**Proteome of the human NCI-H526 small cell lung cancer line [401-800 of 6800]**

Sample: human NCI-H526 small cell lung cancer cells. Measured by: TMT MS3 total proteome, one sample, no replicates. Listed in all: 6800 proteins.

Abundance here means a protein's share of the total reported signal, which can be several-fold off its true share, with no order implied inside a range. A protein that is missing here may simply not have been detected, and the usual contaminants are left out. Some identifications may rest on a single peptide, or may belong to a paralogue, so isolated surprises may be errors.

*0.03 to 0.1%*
Alanine--tRNA ligase, cytoplasmic (AARS1); ATP-binding cassette sub-family D member 3 (ABCD3); ATP-binding cassette sub-family E member 1 (ABCE1); ATP-binding cassette sub-family F member 1 (ABCF1); ATP-binding cassette sub-family F member 2 (ABCF2); Acetyl-CoA carboxylase 1 (ACACA); Isobutyryl-CoA dehydrogenase, mitochondrial (ACAD8); Complex I assembly factor ACAD9, mitochondrial (ACAD9); Long-chain-fatty-acid--CoA ligase 4 (ACSL4); Acetyl-coenzyme A synthetase 2-like, mitochondrial (ACSS1); Alpha-actinin-1 (ACTN1); Adenosine kinase (ADK); Acylglycerol kinase, mitochondrial (AGK); Alkyldihydroxyacetonephosphate synthase, peroxisomal (AGPS); Aldo-keto reductase family 1 member A1 (AKR1A1); Retinal dehydrogenase 2 (ALDH1A2); Methylmalonate-semialdehyde/malonate-semialdehyde dehydrogenase [acylating], mitochondrial (ALDH6A1); Fructose-bisphosphate aldolase C (ALDOC); Annexin A4 (ANXA4); RNA helicase aquarius (AQR); ADP-ribosylation factor 5 (ARF5); Actin-related protein 2/3 complex subunit 5 (ARPC5); Set1/Ash2 histone methyltransferase complex subunit ASH2 (ASH2L); ATPase family AAA domain-containing protein 3B (ATAD3B); Atlastin-3 (ATL3); Serine-protein kinase ATM (ATM); Sodium/potassium-transporting ATPase subunit alpha-3 (ATP1A3); Sarcoplasmic/endoplasmic reticulum calcium ATPase 3 (ATP2A3).
ATP synthase F(1) complex subunit alpha, mitochondrial (ATP5F1A); ATPase inhibitor, mitochondrial (ATP5IF1); ATP synthase peripheral stalk subunit d, mitochondrial (ATP5PD); V-type proton ATPase subunit C 1 (ATP6V1C1); Beta-2-microglobulin (B2M); BAR/IMD domain-containing adapter protein 2-like 1 (BAIAP2L1); Tyrosine-protein kinase BAZ1B (BAZ1B); Branched-chain-amino-acid aminotransferase, cytosolic (BCAT1); Nucleosome-remodeling factor subunit BPTF (BPTF); Mitotic checkpoint protein BUB3 (BUB3); Adenylyl cyclase-associated protein 1 (CAP1); Cystathionine beta-synthase (CBS); Cell division cycle and apoptosis regulator protein 1 (CCAR1); Cell cycle and apoptosis regulator protein 2 (CCAR2); Cell division cycle 5-like protein (CDC5L); Cyclin-dependent kinase 11B (CDK11B); CUGBP Elav-like family member 1 (CELF1); Chromodomain-helicase-DNA-binding protein 1-like (CHD1L); Chromodomain-helicase-DNA-binding protein 2 (CHD2); Choline dehydrogenase, mitochondrial (CHDH); Calcium homeostasis endoplasmic reticulum protein (CHERP); Cytoskeleton-associated protein 5 (CKAP5); Creatine kinase B-type (CKB); Clathrin interactor 1 (CLINT1); CCHC-type zinc finger nucleic acid binding protein (CNBP); Cytosolic non-specific dipeptidase (CNDP2); Coatomer subunit alpha (COPA); Coatomer subunit beta (COPB1).
Coatomer subunit beta' (COPB2); COP9 signalosome complex subunit 2 (COPS2); Coronin-1C (CORO1C); Coronin-7 (CORO7); Transcriptional repressor CTCF (CTCF); Beta-catenin-like protein 1 (CTNNBL1); Catenin delta-1 (CTNND1); Dipeptidyl peptidase 1 (CTSC); Cullin-1 (CUL1); Cullin-4A (CUL4A); Lariat debranching enzyme (DBR1); DNA damage-binding protein 1 (DDB1); ATP-dependent RNA helicase DDX24 (DDX24); Spliceosome RNA helicase DDX39B (DDX39B); Probable ATP-dependent RNA helicase DDX41 (DDX41); Probable ATP-dependent RNA helicase DDX46 (DDX46); Protein DEK (DEK); Diacylglycerol kinase zeta (DGKZ); Exosome complex exonuclease RRP44 (DIS3); DnaJ homolog subfamily C member 8 (DNAJC8); DNA (cytosine-5)-methyltransferase 1 (DNMT1); Dipeptidyl peptidase 3 (DPP3); Desmoglein-2 (DSG2); Thymidylate kinase (DTYMK); Elongation factor 1-beta (EEF1B2); Elongation factor 1-gamma (EEF1G); Elongation factor-like GTPase 1 (EFL1); 116 kDa U5 small nuclear ribonucleoprotein component (EFTUD2).
Eukaryotic translation initiation factor 3 subunit E (EIF3E); Eukaryotic translation initiation factor 3 subunit K (EIF3K); Eukaryotic translation initiation factor 3 subunit M (EIF3M); Eukaryotic translation initiation factor 4 gamma 1 (EIF4G1); Eukaryotic translation initiation factor 6 (EIF6); ELAV-like protein 1 (ELAVL1); Gamma-enolase (ENO2); Bis(5'-adenosyl)-triphosphatase ENPP4 (ENPP4); Epidermal growth factor receptor substrate 15-like 1 (EPS15L1); Enhancer of rudimentary homolog (ERH); ERI1 exoribonuclease 3 (ERI3); Epithelial splicing regulatory protein 1 (ESRP1); Ubiquitin-like FUBI-ribosomal protein eS30 fusion protein (FAU); rRNA 2'-O-methyltransferase fibrillarin (FBL); Farnesyl pyrophosphate synthase (FDPS); Ferrochelatase, mitochondrial (FECH); Flap endonuclease 1 (FEN1); Pre-mRNA 3'-end-processing factor FIP1 (FIP1L1); Peptidyl-prolyl cis-trans isomerase FKBP4 (FKBP4); Protein flightless-1 homolog (FLII); Flotillin-1 (FLOT1); Glycine--tRNA ligase (GARS1); Trifunctional purine biosynthetic protein adenosine-3 (GART); Rab GDP dissociation inhibitor beta (GDI2); Elongation factor G, mitochondrial (GFM1); GDP-L-fucose synthase (GFUS); GMP synthase [glutamine-hydrolyzing] (GMPS); Guanine nucleotide-binding protein subunit alpha-13 (GNA13).
Guanine nucleotide-binding protein G(I)/G(S)/G(T) subunit beta-2 (GNB2); Nucleolar GTP-binding protein 2 (GNL2); Guanine nucleotide-binding protein-like 3 (GNL3); Glucosamine-6-phosphate deaminase 1 (GNPDA1); Golgin subfamily B member 1 (GOLGB1); Gephyrin (GPHN); GrpE protein homolog 1, mitochondrial (GRPEL1); Eukaryotic peptide chain release factor GTP-binding subunit ERF3A (GSPT1); Glutathione S-transferase Mu 2 (GSTM2); Glutathione S-transferase omega-1 (GSTO1); Histone H1.2 (H1-2); Histone H1.4 (H1-4); Very-long-chain (3R)-3-hydroxyacyl-CoA dehydratase 3 (HACD3); Hydroxyacyl-coenzyme A dehydrogenase, mitochondrial (HADH); Trifunctional enzyme subunit beta, mitochondrial (HADHB); Histone deacetylase 1 (HDAC1); Hepatoma-derived growth factor-related protein 2 (HDGFL2); HEAT repeat-containing protein 1 (HEATR1); 3-hydroxyisobutyryl-CoA hydrolase, mitochondrial (HIBCH); Hexokinase-1 (HK1); Abasic site processing protein HMCES (HMCES); High mobility group protein HMG-I/HMG-Y (HMGA1); High mobility group protein B3 (HMGB3); Heterogeneous nuclear ribonucleoprotein D-like (HNRNPDL); Heterogeneous nuclear ribonucleoprotein H (HNRNPH1); Heterogeneous nuclear ribonucleoprotein H3 (HNRNPH3); 3-hydroxyacyl-CoA dehydrogenase type-2 (HSD17B10); Heat shock 70 kDa protein 14 (HSPA14).
Stress-70 protein, mitochondrial (HSPA9); 17S U2 SnRNP complex component HTATSF1 (HTATSF1); Isoleucine--tRNA ligase, cytoplasmic (IARS1); Isocitrate dehydrogenase [NAD] subunit alpha, mitochondrial (IDH3A); Isopentenyl-diphosphate Delta-isomerase 1 (IDI1); MICOS complex subunit MIC60 (IMMT); Inosine-5'-monophosphate dehydrogenase 2 (IMPDH2); Importin-7 (IPO7); Isovaleryl-CoA dehydrogenase, mitochondrial (IVD); Lysine-specific demethylase 3B (KDM3B); KH domain-containing, RNA-binding, signal transduction-associated protein 3 (KHDRBS3); Kinesin-1 heavy chain (KIF5B); Mast/stem cell growth factor receptor Kit (KIT); Importin subunit alpha-4 (KPNA3); Keratin, type I cytoskeletal 19 (KRT19); Endoribonuclease LACTB2 (LACTB2); Cytosol aminopeptidase (LAP3); La-related protein 1 (LARP1); La-related protein 7 (LARP7); LIM domain and actin-binding protein 1 (LIMA1); G-protein coupled receptor-associated protein LMBRD2 (LMBRD2); Lamin-B2 (LMNB2); Leucine-rich repeat-containing protein 47 (LRRC47); Leucine-rich repeat-containing protein 57 (LRRC57); Putative RNA-binding protein Luc7-like 2 (LUC7L2); Acyl-protein thioesterase 1 (LYPLA1); Methionine--tRNA ligase, cytoplasmic (MARS1); Malignant T-cell-amplified sequence 1 (MCTS1).
Methylated-DNA--protein-cysteine methyltransferase (MGMT); Motor neuron and pancreas homeobox protein 1 (MNX1); Myb-binding protein 1A (MYBBP1A); N-alpha-acetyltransferase 50 (NAA50); Nicotinamide phosphoribosyltransferase (NAMPT); Nicotinate phosphoribosyltransferase (NAPRT); NAD(P)H-hydrate epimerase (NAXE); Neural cell adhesion molecule 1 (NCAM1); Nck-associated protein 1 (NCKAP1); NADH-ubiquinone oxidoreductase 75 kDa subunit, mitochondrial (NDUFS1); NADH dehydrogenase [ubiquinone] iron-sulfur protein 2, mitochondrial (NDUFS2); NHL repeat-containing protein 2 (NHLRC2); Protein NipSnap homolog 2 (NIPSNAP2); Glycylpeptide N-tetradecanoyltransferase 1 (NMT1); Nucleolar protein 56 (NOP56); Cleavage and polyadenylation specificity factor subunit 5 (NUDT21); ADP-sugar pyrophosphatase (NUDT5); Nuclear pore complex protein Nup133 (NUP133); Nuclear pore complex protein Nup155 (NUP155); Nuclear pore complex protein Nup205 (NUP205); Nucleoporin Nup37 (NUP37); Nuclear pore complex protein Nup50 (NUP50); Nucleoporin p54 (NUP54); Ornithine aminotransferase, mitochondrial (OAT); 2-oxoglutarate dehydrogenase complex component E1 (OGDH); Obg-like ATPase 1 (OLA1); Ubiquitin thioesterase OTUB1 (OTUB1); Polyadenylate-binding protein 1 (PABPC1).
Parkinson disease protein 7 (PARK7); Pre-B-cell leukemia transcription factor-interacting protein 1 (PBXIP1); Phosphoenolpyruvate carboxykinase [GTP], mitochondrial (PCK2); Protein RRP5 homolog (PDCD11); Programmed cell death protein 5 (PDCD5); Pyruvate dehydrogenase E1 component subunit beta, mitochondrial (PDHB); Pyruvate dehydrogenase protein X component, mitochondrial (PDHX); Prefoldin subunit 2 (PFDN2); Prefoldin subunit 6 (PFDN6); ATP-dependent 6-phosphofructokinase, muscle type (PFKM); Phosphoglucomutase-1 (PGM1); Phosphopentomutase (PGM2); Prohibitin 1 (PHB1); Prohibitin-2 (PHB2); PH-interacting protein (PHIP); Plakophilin-3 (PKP3); Cytosolic phospholipase A2 (PLA2G4A); Pleiotropic regulator 1 (PLRG1); Plastin-3 (PLS3); Pinin (PNN); Protein POF1B (POF1B); DNA polymerase delta catalytic subunit (POLD1); DNA-directed RNA polymerase I subunit RPA34 (POLR1G); Inorganic pyrophosphatase (PPA1); Phosphopantothenate--cysteine ligase (PPCS); Peptidyl-prolyl cis-trans isomerase E (PPIE); Protein phosphatase 1G (PPM1G); Protein phosphatase methylesterase 1 (PPME1).
Serine/threonine-protein phosphatase PP1-beta catalytic subunit (PPP1CB); Protein phosphatase 1 regulatory subunit 1B (PPP1R1B); Protein phosphatase inhibitor 2 (PPP1R2); Serine/threonine-protein phosphatase 2A 65 kDa regulatory subunit A alpha isoform (PPP2R1A); Peroxiredoxin-4 (PRDX4); cAMP-dependent protein kinase type II-alpha regulatory subunit (PRKAR2A); Glucosidase 2 subunit beta (PRKCSH); Protein arginine N-methyltransferase 3 (PRMT3); Pre-mRNA-processing factor 19 (PRPF19); U4/U6 small nuclear ribonucleoprotein Prp3 (PRPF3); Pre-mRNA-processing factor 6 (PRPF6); Protein PRRC2A (PRRC2A); Proteasome subunit alpha type-3 (PSMA3); Proteasome subunit alpha type-4 (PSMA4); Proteasome subunit alpha type-5 (PSMA5); Proteasome subunit alpha type-7 (PSMA7); 26S proteasome non-ATPase regulatory subunit 1 (PSMD1); 26S proteasome non-ATPase regulatory subunit 11 (PSMD11); 26S proteasome non-ATPase regulatory subunit 13 (PSMD13); 26S proteasome non-ATPase regulatory subunit 2 (PSMD2); 26S proteasome non-ATPase regulatory subunit 3 (PSMD3); Proteasome activator complex subunit 1 (PSME1); Paraspeckle component 1 (PSPC1); Tyrosine-protein phosphatase non-receptor type 1 (PTPN1); Tyrosine-protein phosphatase non-receptor type 11 (PTPN11); Receptor-type tyrosine-protein phosphatase F (PTPRF); Poly(U)-binding-splicing factor PUF60 (PUF60); Pumilio homolog 1 (PUM1).
Pumilio homolog 3 (PUM3); Pseudouridylate synthase 7 homolog (PUS7); Nicotinate-nucleotide pyrophosphorylase [carboxylating] (QPRT); Geranylgeranyl transferase type-2 subunit alpha (RABGGTA); DNA repair protein RAD50 (RAD50); RNA-binding protein Raly (RALY); Arginine--tRNA ligase, cytoplasmic (RARS1); RNA-binding protein 12 (RBM12); RNA-binding protein 25 (RBM25); RNA-binding protein 28 (RBM28); RNA-binding protein 4 (RBM4); REST corepressor 3 (RCOR3); Replication factor C subunit 4 (RFC4); Telomere-associated protein RIF1 (RIF1); Ribonuclease H2 subunit A (RNASEH2A); Ribonuclease inhibitor (RNH1); RNA polymerase II-associated protein 3 (RPAP3); Large ribosomal subunit protein uL16 (RPL10); Large ribosomal subunit protein uL11 (RPL12); Large ribosomal subunit protein eL13 (RPL13); Large ribosomal subunit protein uL13 (RPL13A); Large ribosomal subunit protein eL14 (RPL14); Large ribosomal subunit protein eL18 (RPL18); Large ribosomal subunit protein eL21 (RPL21); Large ribosomal subunit protein eL24 (RPL24); Large ribosomal subunit protein uL15 (RPL27A); Large ribosomal subunit protein eL29 (RPL29); Large ribosomal subunit protein eL32 (RPL32).
Large ribosomal subunit protein eL38 (RPL38); Large ribosomal subunit protein uL4 (RPL4); Large ribosomal subunit protein eL6 (RPL6); Large ribosomal subunit protein uL2 (RPL8); Large ribosomal subunit protein uL6 (RPL9); Small ribosomal subunit protein eS12 (RPS12); Small ribosomal subunit protein uS15 (RPS13); Small ribosomal subunit protein uS9 (RPS16); Small ribosomal subunit protein uS13 (RPS18); Small ribosomal subunit protein uS10 (RPS20); Small ribosomal subunit protein eS24 (RPS24); Ribosomal protein S6 kinase alpha-1 (RPS6KA1); Ribosomal protein S6 kinase alpha-2 (RPS6KA2); Small ribosomal subunit protein uS4 (RPS9); Small ribosomal subunit protein uS2 (RPSA); Remodeling and spacing factor 1 (RSF1); Reticulon-4 (RTN4); RuvB-like 2 (RUVBL2); Protein S100-A13 (S100A13); SUMO-activating enzyme subunit 1 (SAE1); Deoxynucleoside triphosphate triphosphohydrolase SAMHD1 (SAMHD1); SAP domain-containing ribonucleoprotein (SARNP); Sec1 family domain-containing protein 1 (SCFD1); Sterol carrier protein 2 (SCP2); Protein scribble homolog (SCRIB); Succinate dehydrogenase cytochrome b560 subunit, mitochondrial (SDHC); Protein transport protein Sec16A (SEC16A); Vesicle-trafficking protein SEC22b (SEC22B).
Protein transport protein Sec31A (SEC31A); Serpin B6 (SERPINB6); Actin-histidine N-methyltransferase (SETD3); Splicing factor 3A subunit 1 (SF3A1); Splicing factor 3A subunit 3 (SF3A3); Splicing factor 3B subunit 3 (SF3B3); Paired amphipathic helix protein Sin3a (SIN3A); Superkiller complex protein 3 (SKIC3); Solute carrier family 25 member 3 (SLC25A3); ADP/ATP translocase 2 (SLC25A5); SAFB-like transcription modulator (SLTM); Structural maintenance of chromosomes flexible hinge domain-containing protein 1 (SMCHD1); Staphylococcal nuclease domain-containing protein 1 (SND1); U1 small nuclear ribonucleoprotein 70 kDa (SNRNP70); U1 small nuclear ribonucleoprotein A (SNRPA); Small nuclear ribonucleoprotein Sm D2 (SNRPD2); Superoxide dismutase [Cu-Zn] (SOD1); Sortilin-related receptor (SORL1); SPRY domain-containing protein 4 (SPRYD4); Splicing regulatory glutamine/lysine-rich protein 1 (SREK1); Sarcalumenin (SRL); Signal recognition particle subunit SRP68 (SRP68); Signal recognition particle 9 kDa protein (SRP9); SRSF protein kinase 2 (SRPK2); Serine/arginine-rich splicing factor 1 (SRSF1); Serine/arginine-rich splicing factor 11 (SRSF11); Serine/arginine-rich splicing factor 4 (SRSF4); Serine-threonine kinase receptor-associated protein (STRAP).
Succinate--CoA ligase [GDP-forming] subunit beta, mitochondrial (SUCLG2); Transcription elongation factor SPT5 (SUPT5H); TATA-binding protein-associated factor 2N (TAF15); Threonine--tRNA ligase 1, cytoplasmic (TARS1); Threonine--tRNA ligase, mitochondrial (TARS2); Deoxyribonuclease TATDN1 (TATDN1); Tubulin-specific chaperone A (TBCA); Tubulin-folding cofactor B (TBCB); Tubulin-specific chaperone D (TBCD); F-box-like/WD repeat-containing protein TBL1XR1 (TBL1XR1); Transcription elongation factor A protein 1 (TCEA1); Transcription elongation regulator 1 (TCERG1); THO complex subunit 5 (THOC5); THUMP domain-containing protein 1 (THUMPD1); Triokinase/FMN cyclase (TKFC); Transmembrane emp24 domain-containing protein 10 (TMED10); Lamina-associated polypeptide 2, isoform alpha (TMPO); Mitochondrial import receptor subunit TOM34 (TOMM34); Tumor protein D52 (TPD52); Translationally-controlled tumor protein (TPT1); Targeting protein for Xklp2 (TPX2); Heat shock protein 75 kDa, mitochondrial (TRAP1); E3 ubiquitin-protein ligase TRIM4 (TRIM4); Transformation/transcription domain-associated protein (TRRAP); Thiosulfate:glutathione sulfurtransferase (TSTD1); Tubulin alpha-1C chain (TUBA1C); Tubulin beta-4B chain (TUBB4B); Thioredoxin (TXN).
Thioredoxin domain-containing protein 5 (TXNDC5); Thioredoxin-like protein 4A (TXNL4A); U2 snRNP-associated SURP motif-containing protein (U2SURP); SUMO-activating enzyme subunit 2 (UBA2); NEDD8-activating enzyme E1 catalytic subunit (UBA3); Ubiquitin-protein ligase E3A (UBE3A); UDP-glucose:glycoprotein glucosyltransferase 1 (UGGT1); Uridine 5'-monophosphate synthase (UMPS); Regulator of nonsense transcripts 1 (UPF1); Regulator of nonsense transcripts 3B (UPF3B); Ubiquinol-cytochrome c reductase complex assembly factor 2 (UQCC2); Cytochrome b-c1 complex subunit 2, mitochondrial (UQCRC2); Ubiquitin carboxyl-terminal hydrolase 9X (USP9X); Probable U3 small nucleolar RNA-associated protein 11 (UTP11); Vesicle-associated membrane protein 7 (VAMP7); Vesicle-associated membrane protein-associated protein A (VAPA); Non-selective voltage-gated ion channel VDAC1 (VDAC1); Non-selective voltage-gated ion channel VDAC2 (VDAC2); Vacuolar protein-sorting-associated protein 36 (VPS36); Vacuolar protein sorting-associated protein 4B (VPS4B); Syndetin (VPS50); Serine/threonine-protein kinase VRK1 (VRK1); Vacuolar protein sorting-associated protein VTA1 homolog (VTA1); von Willebrand factor A domain-containing protein 8 (VWA8); Tryptophan--tRNA ligase, cytoplasmic (WARS1); Xaa-Pro aminopeptidase 1 (XPNPEP1); Exportin-7 (XPO7); 5'-3' exoribonuclease 2 (XRN2).
YLP motif-containing protein 1 (YLPM1); YTH domain-containing family protein 3 (YTHDF3); 14-3-3 protein beta/alpha (YWHAB); 14-3-3 protein epsilon (YWHAE); Zinc finger CCCH domain-containing protein 11A (ZC3H11A); Zinc finger CCCH-type antiviral protein 1 (ZC3HAV1); Zinc finger protein 638 (ZNF638); Zinc finger Ran-binding domain-containing protein 2 (ZRANB2).